# CE 16:2

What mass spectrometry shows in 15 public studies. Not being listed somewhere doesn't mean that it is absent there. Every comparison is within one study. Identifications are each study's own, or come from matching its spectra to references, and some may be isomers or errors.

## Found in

• liver (Mus musculus); 4 studies
• blood plasma (Homo sapiens); 2 studies
• blood plasma (Mus musculus); 2 studies
• blood serum (Homo sapiens); 1 study
• bone (Homo sapiens); 1 study
• HT-1080 cells (Homo sapiens); 1 study
• adrenal gland (Mus musculus); 1 study
• small intestine (Mus musculus); 1 study
• testis (Mus musculus); 1 study
• heart (Mus musculus); 1 study
• liver tumor (Mus musculus); 1 study
• blood serum (Mus musculus); 1 study
• feces (Mus musculus); 1 study

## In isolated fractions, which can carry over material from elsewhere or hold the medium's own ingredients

• kidney cortex, mitochondria (Rattus norvegicus); 1 study

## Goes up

• blood plasma of adult male FVB/N mice | swim training (4 weeks) vs non-swimming | 2.5x (n=6)
• thioglycollate-elicited peritoneal macrophages of male mice | high cholesterol/high fat diet vs normal diet, both wild type | 61x (n=9)
• thioglycollate-elicited peritoneal macrophages of male mice | high cholesterol/high fat diet vs normal diet, both Ldlr knockout | 13x (n=9)
• thioglycollate-elicited peritoneal macrophages of male mice | Ldlr knockout vs wild type, both on normal diet | 7.5x (n=9)
• thioglycollate-elicited peritoneal macrophages of male mice | Ldlr knockout vs wild type, both on high cholesterol/high fat diet | 1.7x (n=9)

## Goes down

• blood plasma of adult male FVB/NJ mice | streptozotocin-induced diabetes (16 weeks) vs non-diabetic vehicle | 1.7x (n=6)
• ventricles of approximately 20-week-old female FVB/N mice | caPI3K transgene (homozygous) vs non-transgenic, females | 1.6x (n=12)